Protein abundance in Saccharomyces cerevisiae BY4741 Δlys2 cells grown with light lysine [1-438 of 3511]

Baker's yeast of the laboratory strain BY4741, made lysine-auxotrophic by deleting LYS2, was grown overnight in synthetic minimal glucose medium supplemented with ordinary (light) lysine. Whole-cell lysates were digested with trypsin, and the peptides were measured by data-independent acquisition mass spectrometry. These light-labelled cells serve as the native-phosphorylation reference in a SILAC workflow that estimates the occupancy of phosphorylation sites.

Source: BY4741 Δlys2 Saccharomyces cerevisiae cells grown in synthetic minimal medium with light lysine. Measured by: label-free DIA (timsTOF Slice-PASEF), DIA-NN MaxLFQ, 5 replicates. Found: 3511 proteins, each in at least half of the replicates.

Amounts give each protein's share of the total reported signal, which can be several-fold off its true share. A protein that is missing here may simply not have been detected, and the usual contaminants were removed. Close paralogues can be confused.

- ENO2  1.2%
- TEF1  1.2%
- GPM1  1.1%
- TDH2  1%
- TSA1  0.94%
- AHP1  0.84%
- TDH1  0.83%
- CDC19  0.8%
- SHM2  0.8%
- MET6  0.79%
- FBA1  0.77%
- KAR2  0.75%
- ADH1  0.75%
- SAM2  0.75%
- PDC1  0.68%
- PGK1  0.65%
- TDH3  0.64%
- RPS19A/RPS19B  0.64%
- RPS24A/RPS24B  0.61%
- SSB1  0.6%
- YEF3  0.54%
- GDH1  0.52%
- ENO1  0.52%
- RPL9A  0.51%
- RPL31A  0.51%
- RPS3  0.5%
- EFT1  0.49%
- HSC82  0.49%
- SSA1  0.49%
- RPP0  0.48%
- COF1  0.47%
- RPL28  0.46%
- CPR1  0.45%
- IPP1  0.44%
- RPL18A/RPL18B  0.42%
- ADE17  0.42%
- RPS28B/RPS28A  0.42%
- SSA2  0.42%
- RPL30  0.42%
- RPL24A  0.41%
- PMA1  0.4%
- SAH1  0.39%
- RPL8B  0.39%
- RPP2A  0.39%
- ACT1  0.38%
- SSB2  0.37%
- RPS15  0.37%
- RPS13  0.37%
- RPS20  0.37%
- RPL32  0.37%
- GPD1  0.36%
- TMA19  0.36%
- TY1A-OL  0.36%
- RPL27A  0.35%
- RPL25  0.34%
- GPP2  0.34%
- RPL12A/RPL12B  0.34%
- RPS18A/RPS18B  0.33%
- HSP150  0.33%
- RPS22A  0.32%
- SSA4  0.32%
- RPL19A/RPL19B  0.31%
- STM1  0.31%
- PGI1  0.31%
- INO1  0.31%
- TPI1  0.3%
- HSP26  0.3%
- POR1  0.3%
- RPS8A/RPS8B  0.3%
- RPS7A  0.29%
- ASC1  0.29%
- RPP2B  0.29%
- ADK1  0.28%
- RPS4A/RPS4B  0.28%
- HYP2  0.28%
- RPL4A  0.28%
- RPS17A/RPS17B  0.28%
- RPL1A/RPL1B  0.28%
- RPL6B  0.27%
- ILV5  0.27%
- RPL15A  0.26%
- SSZ1  0.26%
- VMA2  0.26%
- TY1B-JR2  0.26%
- RPL17A  0.25%
- ERG20  0.25%
- RPS5  0.25%
- RPS9B  0.25%
- RPL33A  0.25%
- RPS1B  0.25%
- HTZ1  0.25%
- SSC1  0.24%
- OYE2  0.24%
- RNR4  0.24%
- BMH1  0.24%
- RPS11A/RPS11B  0.24%
- RPL5  0.23%
- RPS14B  0.23%
- RPL7A  0.23%
- RPS12  0.23%
- RPL36A  0.23%
- MMF1  0.23%
- HIS4  0.22%
- CAM1  0.22%
- GSP1/GSP2  0.22%
- RPL22A  0.22%
- SAR1  0.21%
- HIS1  0.21%
- GND1  0.21%
- RPL3  0.21%
- RPL20A/RPL20B  0.21%
- TKL1  0.21%
- ADE12  0.21%
- YMR226C  0.21%
- FAS2  0.21%
- YLR179C  0.2%
- SSE1  0.2%
- PSA1  0.2%
- FPR1  0.2%
- RPL6A  0.2%
- ACO1  0.2%
- RPS1A  0.2%
- RPS7B  0.2%
- RPL11A/RPL11B  0.2%
- KRS1  0.2%
- ATP2  0.2%
- RPL38  0.2%
- PAB1  0.19%
- ALD6  0.19%
- RPS16A/RPS16B  0.19%
- HTB2/HTB1  0.19%
- TRP5  0.19%
- RPL23A/RPL23B  0.19%
- CYS3  0.18%
- RPS27A/RPS27B  0.18%
- RPL16A  0.18%
- HSP10  0.18%
- HSP104  0.18%
- RPS31  0.18%
- SAM1  0.18%
- GPP1  0.18%
- TIF1  0.18%
- EGD2  0.17%
- YRB1  0.17%
- CPA2  0.17%
- HSP12  0.16%
- RPL10  0.16%
- ADE3  0.16%
- PET9  0.16%
- TEF4  0.16%
- RPL35A/RPL35B  0.16%
- ARG4  0.16%
- FAS1  0.16%
- RPS2  0.16%
- ARC1  0.16%
- YDR341C  0.15%
- RPL2A/RPL2B  0.15%
- UGP1  0.15%
- RPL26A  0.15%
- URA2  0.15%
- RPL34B/RPL34A  0.15%
- RPL33B  0.15%
- RPL14A  0.15%
- CDC48  0.14%
- RPL21B  0.14%
- ARF1  0.14%
- RPL16B  0.14%
- ADO1  0.14%
- GLK1  0.14%
- SOD1  0.14%
- TFS1  0.14%
- RPS29A  0.14%
- ARO8  0.13%
- RPS26A/RPS26B  0.13%
- HOM6  0.13%
- RPL42A/RPL42B  0.13%
- LSC1  0.13%
- TAL1  0.13%
- HXK2  0.13%
- ATP1  0.13%
- TRX2  0.13%
- PYC1  0.13%
- GUK1  0.13%
- LEU1  0.13%
- DED81  0.13%
- HHT1  0.13%
- TRX1  0.12%
- PDI1  0.12%
- YNL134C  0.12%
- SEC53  0.12%
- PEP4  0.12%
- ILV3  0.12%
- MET17  0.12%
- RPS6A/RPS6B  0.12%
- OLA1  0.12%
- PFK1  0.12%
- NTF2  0.12%
- NCE102  0.12%
- PST2  0.11%
- HXK1  0.11%
- VMA1  0.11%
- DPS1  0.11%
- ARG5,6  0.11%
- HMF1  0.11%
- RTN1  0.11%
- VMA10  0.11%
- NPL3  0.11%
- HTA1/HTA2  0.11%
- CIT1  0.11%
- IMD3  0.11%
- PIL1  0.11%
- SER3  0.11%
- SNU13  0.11%
- VMA4  0.1%
- EFB1  0.1%
- CYS4  0.1%
- ILV2  0.099%
- LEU4  0.098%
- HOM2  0.098%
- BGL2  0.097%
- TIF5  0.094%
- GRS1  0.094%
- SPE3  0.094%
- ASN1  0.093%
- APE3  0.093%
- ADE57  0.093%
- UBA1  0.093%
- ADE1  0.092%
- IMD2  0.092%
- DPM1  0.091%
- GLN1  0.091%
- YPL225W  0.09%
- GVP36  0.09%
- TRR1  0.089%
- NOP56  0.089%
- VPH1  0.088%
- ARG1  0.088%
- RPL39  0.088%
- RPS23A/RPS23B  0.087%
- THR4  0.087%
- AAT2  0.087%
- DLD3  0.086%
- SER1  0.086%
- GAS1  0.085%
- RPS10A/RPS10B  0.085%
- TPM1  0.085%
- GUS1  0.084%
- WTM1  0.084%
- THS1  0.084%
- HSP60  0.083%
- DUG1  0.083%
- SEC13  0.082%
- ALD4  0.082%
- FRS1  0.082%
- ALA1  0.082%
- ADE13  0.081%
- CDC60  0.081%
- YPT1  0.081%
- ERG10  0.081%
- SSS1  0.081%
- ZEO1  0.08%
- PDB1  0.08%
- MET14  0.08%
- PNC1  0.079%
- ATP5  0.079%
- PHO88  0.079%
- YRO2  0.079%
- TUB2  0.079%
- RNR2  0.078%
- TOM5  0.078%
- LSP1  0.078%
- HSP82  0.076%
- PDA1  0.076%
- SIS1  0.076%
- RPL13B  0.075%
- ZUO1  0.075%
- YRA1  0.075%
- CMD1  0.075%
- VAS1  0.074%
- YGP1  0.073%
- MRH1  0.073%
- LYS21  0.073%
- RPL24B  0.072%
- YNK1  0.072%
- HHF1  0.072%
- GRX1  0.071%
- HRI1  0.071%
- GUA1  0.071%
- ADE6  0.071%
- ACC1  0.07%
- ILS1  0.07%
- IDP1  0.07%
- PMI40  0.07%
- DAK1  0.07%
- TMA20  0.07%
- APE1  0.069%
- IDH2  0.069%
- VMA13  0.069%
- RPS21A  0.069%
- MRP8  0.069%
- RPL8A  0.068%
- KAP123  0.067%
- SCS2  0.067%
- BNA1  0.067%
- SUB2  0.067%
- NOP1  0.067%
- YCP4  0.067%
- STI1  0.067%
- MCR1  0.066%
- SEC4  0.066%
- PBI2  0.066%
- YDL124W  0.066%
- POL30  0.066%
- ZWF1  0.065%
- PFK2  0.065%
- LPD1  0.064%
- PRB1  0.064%
- GCV2  0.064%
- ADH3  0.064%
- RPL37A  0.063%
- SOL3  0.062%
- MET3  0.061%
- NQM1  0.061%
- ABP1  0.061%
- QCR2  0.061%
- GLN4  0.06%
- DED1  0.06%
- SUP35  0.06%
- GIN4  0.06%
- ARO2  0.059%
- GCD11  0.059%
- COX4  0.059%
- SEC27  0.058%
- RPT5  0.058%
- BAT1  0.058%
- HOM3  0.058%
- SES1  0.058%
- YHR020W  0.058%
- DYS1  0.058%
- KES1  0.058%
- ARG7  0.058%
- TUB1  0.057%
- MIR1  0.057%
- RDL1  0.056%
- PYP1  0.056%
- EGD1  0.056%
- ERG13  0.056%
- SGT2  0.055%
- SRV2  0.055%
- PGM2  0.055%
- PDX3  0.054%
- MET5  0.054%
- TOM70  0.054%
- PRO3  0.054%
- PAA1  0.054%
- SUP45  0.054%
- TIF34  0.053%
- ACB1  0.053%
- SER33  0.053%
- CPR3  0.053%
- YIP3  0.053%
- HCR1  0.053%
- PRX1  0.052%
- APT1  0.052%
- ARI1  0.051%
- PRO2  0.051%
- RPL43A/RPL43B  0.051%
- FUN12  0.05%
- GCN20  0.05%
- GCY1  0.05%
- HNT1  0.05%
- VMA5  0.05%
- CHC1  0.049%
- NOP58  0.049%
- SAC6  0.049%
- RHO1  0.049%
- HRP1  0.049%
- HSP31  0.049%
- LYS12  0.049%
- GDI1  0.049%
- CPR6  0.048%
- ECM33  0.048%
- TYS1  0.048%
- SEC31  0.048%
- YSA1  0.047%
- NAP1  0.047%
- SHM1  0.047%
- SEC28  0.046%
- GRE3  0.046%
- YMR315W  0.046%
- HSP78  0.046%
- ARB1  0.046%
- YNR034W-A  0.046%
- GPH1  0.046%
- GCV3  0.045%
- DHH1  0.045%
- PRT1  0.045%
- TOH1  0.045%
- CCT8  0.045%
- COR1  0.045%
- ARO1  0.044%
- RVB1  0.044%
- DCS1  0.044%
- YNL208W  0.044%
- ADE2  0.044%
- RVS167  0.044%
- SEC14  0.044%
- MDH1  0.044%
- GET3  0.044%
- URA7  0.043%
- CCT2  0.043%
- TMA22  0.043%
- YDJ1  0.043%
- BNA3  0.043%
- MVD1  0.043%
- HIS3  0.043%
- TSL1  0.042%
- BFR1  0.042%
- YPR1  0.042%
- CPS1  0.042%
- RPT3  0.042%
- TCB3  0.042%
- ERP2  0.042%
- RPN9  0.042%
- SUI1  0.042%
- GLT1  0.042%
- CCP1  0.042%
- SEC21  0.041%
- TOM40  0.041%
- TCD1  0.041%
- CLU1  0.041%
- YHM2  0.041%
- FKS1  0.041%
- GAR1  0.041%
- SCP160  0.041%
- ADE16  0.041%
- PRE8  0.041%
- ETR1  0.041%

Glycolytic and fermentative enzymes lead the list, including enolase, phosphoglycerate mutase, GAPDH isoforms, pyruvate kinase, aldolase, pyruvate decarboxylase and alcohol dehydrogenase. This fits cells fermenting glucose. Translation elongation factors, ribosomal proteins and the peroxiredoxins TSA1 and AHP1 also rank high, as do methionine-cycle enzymes (MET6, SAM2, SAH1).